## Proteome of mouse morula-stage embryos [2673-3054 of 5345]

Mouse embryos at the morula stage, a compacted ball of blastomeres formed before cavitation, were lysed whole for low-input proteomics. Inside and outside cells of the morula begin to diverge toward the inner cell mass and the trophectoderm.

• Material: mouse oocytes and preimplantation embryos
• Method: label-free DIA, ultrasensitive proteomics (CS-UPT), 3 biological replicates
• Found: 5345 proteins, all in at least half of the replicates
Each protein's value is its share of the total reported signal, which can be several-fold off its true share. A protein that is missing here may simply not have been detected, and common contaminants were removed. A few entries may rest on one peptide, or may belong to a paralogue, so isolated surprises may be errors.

{"gene": "Nck1", "share (ppm)": 38}
{"gene": "Scfd2", "share (ppm)": 38}
{"gene": "Cog6", "share (ppm)": 38}
{"gene": "Dcaf1", "share (ppm)": 38}
{"gene": "Gtpbp1", "share (ppm)": 38}
{"gene": "Plec", "share (ppm)": 38}
{"gene": "Lsm14a", "share (ppm)": 38}
{"gene": "Nt5c3b", "share (ppm)": 38}
{"gene": "Sde2", "share (ppm)": 38}
{"gene": "Capns1", "share (ppm)": 38}
{"gene": "Dnajb11", "share (ppm)": 38}
{"gene": "Napg", "share (ppm)": 38}
{"gene": "Washc2", "share (ppm)": 38}
{"gene": "Srgap2", "share (ppm)": 38}
{"gene": "Mrpl15", "share (ppm)": 37}
{"gene": "Srek1", "share (ppm)": 37}
{"gene": "Pard3", "share (ppm)": 37}
{"gene": "Ube2t", "share (ppm)": 37}
{"gene": "Msh4", "share (ppm)": 37}
{"gene": "Slc25a17", "share (ppm)": 37}
{"gene": "Rnf25", "share (ppm)": 37}
{"gene": "Tango2", "share (ppm)": 37}
{"gene": "Chp1", "share (ppm)": 37}
{"gene": "Oard1", "share (ppm)": 37}
{"gene": "Psmb8", "share (ppm)": 37}
{"gene": "Atp2b4", "share (ppm)": 37}
{"gene": "Ngdn", "share (ppm)": 37}
{"gene": "Trappc6b", "share (ppm)": 37}
{"gene": "Tnpo2", "share (ppm)": 37}
{"gene": "Znf593", "share (ppm)": 37}
{"gene": "Laptm4a", "share (ppm)": 37}
{"gene": "Carmil1", "share (ppm)": 37}
{"gene": "Ska3", "share (ppm)": 37}
{"gene": "Ppp6r1", "share (ppm)": 37}
{"gene": "Gtf2a2", "share (ppm)": 37}
{"gene": "Morc3", "share (ppm)": 37}
{"gene": "Ankrd17", "share (ppm)": 37}
{"gene": "Trim33", "share (ppm)": 37}
{"gene": "Spag7", "share (ppm)": 37}
{"gene": "Numa1", "share (ppm)": 37}
{"gene": "Mtx2", "share (ppm)": 37}
{"gene": "Scaf8", "share (ppm)": 37}
{"gene": "Atp2b1", "share (ppm)": 37}
{"gene": "Pdp1", "share (ppm)": 37}
{"gene": "Ostf1", "share (ppm)": 37}
{"gene": "Ncaph", "share (ppm)": 37}
{"gene": "Dhx29", "share (ppm)": 37}
{"gene": "Baz1a", "share (ppm)": 36}
{"gene": "Pdia5", "share (ppm)": 36}
{"gene": "Seh1l", "share (ppm)": 36}
{"gene": "Golt1b", "share (ppm)": 36}
{"gene": "Stx8", "share (ppm)": 36}
{"gene": "Slc15a4", "share (ppm)": 36}
{"gene": "Npm3", "share (ppm)": 36}
{"gene": "Reep2", "share (ppm)": 36}
{"gene": "Fmr1", "share (ppm)": 36}
{"gene": "Erh", "share (ppm)": 36}
{"gene": "Stx16", "share (ppm)": 36}
{"gene": "Rbm17", "share (ppm)": 36}
{"gene": "Dynll1", "share (ppm)": 36}
{"gene": "Nifk", "share (ppm)": 36}
{"gene": "Smpd4", "share (ppm)": 36}
{"gene": "Ndufs7", "share (ppm)": 36}
{"gene": "Aaas", "share (ppm)": 36}
{"gene": "Arpc5", "share (ppm)": 36}
{"gene": "Ncoa5", "share (ppm)": 36}
{"gene": "Snx15", "share (ppm)": 36}
{"gene": "Sart1", "share (ppm)": 36}
{"gene": "Tdh", "share (ppm)": 36}
{"gene": "Rabggtb", "share (ppm)": 36}
{"gene": "Ubap2l", "share (ppm)": 36}
{"gene": "B4galt2", "share (ppm)": 36}
{"gene": "Esrp2", "share (ppm)": 36}
{"gene": "Tarbp2", "share (ppm)": 36}
{"gene": "Pkp1", "share (ppm)": 36}
{"gene": "Wdr75", "share (ppm)": 36}
{"gene": "Derl1", "share (ppm)": 36}
{"gene": "Whamm", "share (ppm)": 36}
{"gene": "Tnpo3", "share (ppm)": 36}
{"gene": "Prkar1a", "share (ppm)": 36}
{"gene": "Vps35l", "share (ppm)": 36}
{"gene": "Utp14a", "share (ppm)": 36}
{"gene": "Fbxo30", "share (ppm)": 36}
{"gene": "Tmem33", "share (ppm)": 36}
{"gene": "Erp44", "share (ppm)": 36}
{"gene": "Zc3h18", "share (ppm)": 36}
{"gene": "Med18", "share (ppm)": 36}
{"gene": "Coq7", "share (ppm)": 35}
{"gene": "Dera", "share (ppm)": 35}
{"gene": "Gcdh", "share (ppm)": 35}
{"gene": "Ppie", "share (ppm)": 35}
{"gene": "Ipcef1", "share (ppm)": 35}
{"gene": "Usp28", "share (ppm)": 35}
{"gene": "Fut11", "share (ppm)": 35}
{"gene": "Inppl1", "share (ppm)": 35}
{"gene": "Arfgap3", "share (ppm)": 35}
{"gene": "Rabep2", "share (ppm)": 35}
{"gene": "Fnta", "share (ppm)": 35}
{"gene": "Naa25", "share (ppm)": 35}
{"gene": "Polr1a", "share (ppm)": 35}
{"gene": "Mtmr4", "share (ppm)": 35}
{"gene": "Nfu1", "share (ppm)": 35}
{"gene": "Kif4", "share (ppm)": 35}
{"gene": "Fmnl3", "share (ppm)": 35}
{"gene": "Bysl", "share (ppm)": 35}
{"gene": "Ube2a", "share (ppm)": 35}
{"gene": "Asrgl1", "share (ppm)": 35}
{"gene": "Plcb3", "share (ppm)": 35}
{"gene": "Cdca5", "share (ppm)": 35}
{"gene": "Tead1", "share (ppm)": 35}
{"gene": "Phyh", "share (ppm)": 35}
{"gene": "Fbxw11", "share (ppm)": 35}
{"gene": "Lsg1", "share (ppm)": 35}
{"gene": "Ehd2", "share (ppm)": 35}
{"gene": "Pcm1", "share (ppm)": 35}
{"gene": "Tpm4", "share (ppm)": 35}
{"gene": "Mrps14", "share (ppm)": 35}
{"gene": "Fam91a1", "share (ppm)": 35}
{"gene": "Snx2", "share (ppm)": 35}
{"gene": "Hacd3", "share (ppm)": 35}
{"gene": "Ubac1", "share (ppm)": 35}
{"gene": "Washc4", "share (ppm)": 35}
{"gene": "Tacc1", "share (ppm)": 35}
{"gene": "Polb", "share (ppm)": 35}
{"gene": "Armc6", "share (ppm)": 35}
{"gene": "Ewsr1", "share (ppm)": 35}
{"gene": "Coq9", "share (ppm)": 35}
{"gene": "Chtop", "share (ppm)": 35}
{"gene": "Noc2l", "share (ppm)": 35}
{"gene": "Wdhd1", "share (ppm)": 35}
{"gene": "Trip4", "share (ppm)": 35}
{"gene": "Arf6", "share (ppm)": 35}
{"gene": "Akt1s1", "share (ppm)": 34}
{"gene": "Lig1", "share (ppm)": 34}
{"gene": "Mospd1", "share (ppm)": 34}
{"gene": "Raver1", "share (ppm)": 34}
{"gene": "Sympk", "share (ppm)": 34}
{"gene": "Uqcrh", "share (ppm)": 34}
{"gene": "Haus5", "share (ppm)": 34}
{"gene": "Rap2b", "share (ppm)": 34}
{"gene": "Ckap4", "share (ppm)": 34}
{"gene": "Cecr2", "share (ppm)": 34}
{"gene": "Necap2", "share (ppm)": 34}
{"gene": "Slc26a2", "share (ppm)": 34}
{"gene": "Cdca8", "share (ppm)": 34}
{"gene": "Cwc27", "share (ppm)": 34}
{"gene": "Rrp36", "share (ppm)": 34}
{"gene": "Bnip1", "share (ppm)": 34}
{"gene": "Rnh1", "share (ppm)": 34}
{"gene": "Nemp1", "share (ppm)": 34}
{"gene": "Mcub", "share (ppm)": 34}
{"gene": "Arhgap17", "share (ppm)": 34}
{"gene": "Hspbap1", "share (ppm)": 34}
{"gene": "Mrps33", "share (ppm)": 34}
{"gene": "Nrbp1", "share (ppm)": 34}
{"gene": "Dnmt3a", "share (ppm)": 34}
{"gene": "Tnip1", "share (ppm)": 34}
{"gene": "Ndufb2", "share (ppm)": 34}
{"gene": "Lmf2", "share (ppm)": 34}
{"gene": "Riox2", "share (ppm)": 34}
{"gene": "Ggps1", "share (ppm)": 34}
{"gene": "Ubtf", "share (ppm)": 34}
{"gene": "Pcbd2", "share (ppm)": 34}
{"gene": "Mtus1", "share (ppm)": 34}
{"gene": "Leo1", "share (ppm)": 34}
{"gene": "Acaa1b", "share (ppm)": 34}
{"gene": "Tbx3", "share (ppm)": 34}
{"gene": "Hectd3", "share (ppm)": 34}
{"gene": "Lamtor5", "share (ppm)": 34}
{"gene": "Nedd4l", "share (ppm)": 34}
{"gene": "Ptpn1", "share (ppm)": 34}
{"gene": "Xrcc4", "share (ppm)": 34}
{"gene": "Nudt19", "share (ppm)": 34}
{"gene": "Dock9", "share (ppm)": 34}
{"gene": "Slc6a8", "share (ppm)": 34}
{"gene": "Ndufs4", "share (ppm)": 34}
{"gene": "Mtpn", "share (ppm)": 34}
{"gene": "Klf17", "share (ppm)": 34}
{"gene": "Tmem109", "share (ppm)": 34}
{"gene": "Timm9", "share (ppm)": 33}
{"gene": "Pin1", "share (ppm)": 33}
{"gene": "Mrpl37", "share (ppm)": 33}
{"gene": "Egln1", "share (ppm)": 33}
{"gene": "Klf5", "share (ppm)": 33}
{"gene": "Xab2", "share (ppm)": 33}
{"gene": "Taok1", "share (ppm)": 33}
{"gene": "Stx7", "share (ppm)": 33}
{"gene": "Baz1b", "share (ppm)": 33}
{"gene": "Spdl1", "share (ppm)": 33}
{"gene": "Sbno1", "share (ppm)": 33}
{"gene": "Tbc1d9b", "share (ppm)": 33}
{"gene": "Tcl1b3", "share (ppm)": 33}
{"gene": "Gcnt4", "share (ppm)": 33}
{"gene": "Polr3g", "share (ppm)": 33}
{"gene": "Scamp5", "share (ppm)": 33}
{"gene": "Usp33", "share (ppm)": 33}
{"gene": "Cert1", "share (ppm)": 33}
{"gene": "Psph", "share (ppm)": 33}
{"gene": "Tkfc", "share (ppm)": 33}
{"gene": "Psip1", "share (ppm)": 33}
{"gene": "Smim8", "share (ppm)": 33}
{"gene": "Emc2", "share (ppm)": 33}
{"gene": "Imp3", "share (ppm)": 33}
{"gene": "Dhrs7b", "share (ppm)": 33}
{"gene": "Tmx2", "share (ppm)": 33}
{"gene": "Mettl1", "share (ppm)": 33}
{"gene": "Mob4", "share (ppm)": 33}
{"gene": "Poldip3", "share (ppm)": 33}
{"gene": "Tcf25", "share (ppm)": 33}
{"gene": "Lipt2", "share (ppm)": 33}
{"gene": "H2bc18", "share (ppm)": 33}
{"gene": "Syf2", "share (ppm)": 33}
{"gene": "Klc1", "share (ppm)": 33}
{"gene": "Sh3glb1", "share (ppm)": 33}
{"gene": "Fam98b", "share (ppm)": 33}
{"gene": "Pan3", "share (ppm)": 33}
{"gene": "Rrn3", "share (ppm)": 33}
{"gene": "Lamtor2", "share (ppm)": 33}
{"gene": "Mix23", "share (ppm)": 33}
{"gene": "Prkag1", "share (ppm)": 33}
{"gene": "Pde12", "share (ppm)": 33}
{"gene": "Pigt", "share (ppm)": 33}
{"gene": "Ufsp2", "share (ppm)": 33}
{"gene": "Strada", "share (ppm)": 33}
{"gene": "Pold1", "share (ppm)": 33}
{"gene": "Slc16a1", "share (ppm)": 33}
{"gene": "Pum3", "share (ppm)": 33}
{"gene": "Cdk2", "share (ppm)": 33}
{"gene": "Ncbp1", "share (ppm)": 33}
{"gene": "Znf207", "share (ppm)": 33}
{"gene": "Ndrg3", "share (ppm)": 33}
{"gene": "Ftl1", "share (ppm)": 33}
{"gene": "Armc8", "share (ppm)": 33}
{"gene": "Dlgap5", "share (ppm)": 33}
{"gene": "Ubxn8", "share (ppm)": 33}
{"gene": "Jarid2", "share (ppm)": 32}
{"gene": "C2cd5", "share (ppm)": 32}
{"gene": "Xrn1", "share (ppm)": 32}
{"gene": "Rnf11", "share (ppm)": 32}
{"gene": "Ascc1", "share (ppm)": 32}
{"gene": "Kdm3b", "share (ppm)": 32}
{"gene": "Osgep", "share (ppm)": 32}
{"gene": "Gpaa1", "share (ppm)": 32}
{"gene": "Gosr2", "share (ppm)": 32}
{"gene": "Ranbp9", "share (ppm)": 32}
{"gene": "Ndufs8", "share (ppm)": 32}
{"gene": "Larp4b", "share (ppm)": 32}
{"gene": "Bax", "share (ppm)": 32}
{"gene": "Brd4", "share (ppm)": 32}
{"gene": "Cd164l2", "share (ppm)": 32}
{"gene": "Brd2", "share (ppm)": 32}
{"gene": "Usp47", "share (ppm)": 32}
{"gene": "Eed", "share (ppm)": 32}
{"gene": "Oat", "share (ppm)": 32}
{"gene": "Klhl12", "share (ppm)": 32}
{"gene": "Srp68", "share (ppm)": 32}
{"gene": "Larp1", "share (ppm)": 32}
{"gene": "Tenm1", "share (ppm)": 32}
{"gene": "Arg1", "share (ppm)": 32}
{"gene": "Ivns1abp", "share (ppm)": 32}
{"gene": "Dennd11", "share (ppm)": 32}
{"gene": "Pno1", "share (ppm)": 32}
{"gene": "Fis1", "share (ppm)": 32}
{"gene": "Pip4p1", "share (ppm)": 32}
{"gene": "Acad8", "share (ppm)": 32}
{"gene": "Fdps", "share (ppm)": 32}
{"gene": "Agpat3", "share (ppm)": 32}
{"gene": "Klc2", "share (ppm)": 32}
{"gene": "Gripap1", "share (ppm)": 32}
{"gene": "Bcas3", "share (ppm)": 32}
{"gene": "Uros", "share (ppm)": 32}
{"gene": "Mdp1", "share (ppm)": 32}
{"gene": "Mob2", "share (ppm)": 32}
{"gene": "Wdr73", "share (ppm)": 32}
{"gene": "Ctdp1", "share (ppm)": 32}
{"gene": "Rdh14", "share (ppm)": 32}
{"gene": "Zc3h14", "share (ppm)": 32}
{"gene": "Gigyf2", "share (ppm)": 32}
{"gene": "Ykt6", "share (ppm)": 32}
{"gene": "Capg", "share (ppm)": 32}
{"gene": "Thumpd3", "share (ppm)": 31}
{"gene": "Stx2", "share (ppm)": 31}
{"gene": "Rnf213", "share (ppm)": 31}
{"gene": "P4ha1", "share (ppm)": 31}
{"gene": "Got2", "share (ppm)": 31}
{"gene": "Vps52", "share (ppm)": 31}
{"gene": "Dlg1", "share (ppm)": 31}
{"gene": "Crabp2", "share (ppm)": 31}
{"gene": "Nol7", "share (ppm)": 31}
{"gene": "Trappc4", "share (ppm)": 31}
{"gene": "Prkrip1", "share (ppm)": 31}
{"gene": "Magi1", "share (ppm)": 31}
{"gene": "Fxn", "share (ppm)": 31}
{"gene": "Rbm47", "share (ppm)": 31}
{"gene": "Rab35", "share (ppm)": 31}
{"gene": "Nfyc", "share (ppm)": 31}
{"gene": "Ndufaf2", "share (ppm)": 31}
{"gene": "Adss1", "share (ppm)": 31}
{"gene": "Mff", "share (ppm)": 31}
{"gene": "Kit", "share (ppm)": 31}
{"gene": "Wdr74", "share (ppm)": 31}
{"gene": "Myo5a", "share (ppm)": 31}
{"gene": "Tex10", "share (ppm)": 31}
{"gene": "Galnt1", "share (ppm)": 31}
{"gene": "Shtn1", "share (ppm)": 31}
{"gene": "Gnpat", "share (ppm)": 31}
{"gene": "Hint3", "share (ppm)": 31}
{"gene": "Sox15", "share (ppm)": 31}
{"gene": "Dpf2", "share (ppm)": 31}
{"gene": "Cog8", "share (ppm)": 31}
{"gene": "Manf", "share (ppm)": 31}
{"gene": "Spp2", "share (ppm)": 31}
{"gene": "Polr1d", "share (ppm)": 31}
{"gene": "Add1", "share (ppm)": 31}
{"gene": "Atp1a4", "share (ppm)": 31}
{"gene": "Mrps31", "share (ppm)": 31}
{"gene": "Smpd1", "share (ppm)": 31}
{"gene": "Stam2", "share (ppm)": 31}
{"gene": "Vamp4", "share (ppm)": 31}
{"gene": "Sfxn5", "share (ppm)": 31}
{"gene": "Hmgn5", "share (ppm)": 31}
{"gene": "Paip1", "share (ppm)": 31}
{"gene": "Slk", "share (ppm)": 31}
{"gene": "Napsa", "share (ppm)": 31}
{"gene": "Sap130", "share (ppm)": 31}
{"gene": "Atg2a", "share (ppm)": 31}
{"gene": "Dnajc15", "share (ppm)": 31}
{"gene": "Ccdc90b", "share (ppm)": 31}
{"gene": "Phactr4", "share (ppm)": 31}
{"gene": "Dtnbp1", "share (ppm)": 30}
{"gene": "Top3b", "share (ppm)": 30}
{"gene": "Dimt1", "share (ppm)": 30}
{"gene": "Coa7", "share (ppm)": 30}
{"gene": "Rab32", "share (ppm)": 30}
{"gene": "Prpf38b", "share (ppm)": 30}
{"gene": "Picalm", "share (ppm)": 30}
{"gene": "Lig3", "share (ppm)": 30}
{"gene": "Strn3", "share (ppm)": 30}
{"gene": "Prxl2a", "share (ppm)": 30}
{"gene": "Q9CWU4", "share (ppm)": 30}
{"gene": "Cdkn2aip", "share (ppm)": 30}
{"gene": "Rps19bp1", "share (ppm)": 30}
{"gene": "Fibp", "share (ppm)": 30}
{"gene": "Gltp", "share (ppm)": 30}
{"gene": "Epb41l3", "share (ppm)": 30}
{"gene": "Abcb1b", "share (ppm)": 30}
{"gene": "Exosc6", "share (ppm)": 30}
{"gene": "Emg1", "share (ppm)": 30}
{"gene": "Wdr46", "share (ppm)": 30}
{"gene": "Xpnpep3", "share (ppm)": 30}
{"gene": "Ldhd", "share (ppm)": 30}
{"gene": "Rragd", "share (ppm)": 30}
{"gene": "Entpd2", "share (ppm)": 30}
{"gene": "Chmp5", "share (ppm)": 30}
{"gene": "Utp25", "share (ppm)": 30}
{"gene": "Clptm1", "share (ppm)": 30}
{"gene": "Vmp1", "share (ppm)": 30}
{"gene": "Ppfia2", "share (ppm)": 30}
{"gene": "Sirt1", "share (ppm)": 30}
{"gene": "Ezr", "share (ppm)": 30}
{"gene": "Eny2", "share (ppm)": 30}
{"gene": "Ergic3", "share (ppm)": 30}
{"gene": "Alkbh5", "share (ppm)": 30}
{"gene": "Ubr7", "share (ppm)": 30}
{"gene": "Emc6", "share (ppm)": 30}
{"gene": "Slc25a46", "share (ppm)": 30}
{"gene": "Sh3bp2", "share (ppm)": 30}
{"gene": "Gapdhs", "share (ppm)": 30}
{"gene": "Tmem59", "share (ppm)": 30}
{"gene": "Slc19a3", "share (ppm)": 30}
{"gene": "Mrpl45", "share (ppm)": 30}
{"gene": "Cyrib", "share (ppm)": 30}
{"gene": "Mug1", "share (ppm)": 30}
{"gene": "Ypel5", "share (ppm)": 30}
{"gene": "Prpf39", "share (ppm)": 30}
{"gene": "Lactb2", "share (ppm)": 30}
{"gene": "Stag1", "share (ppm)": 30}
{"gene": "Stard13", "share (ppm)": 30}
{"gene": "Tes", "share (ppm)": 30}
{"gene": "Ccdc12", "share (ppm)": 30}
{"gene": "Csnk1g3", "share (ppm)": 30}
{"gene": "Ciao2a", "share (ppm)": 30}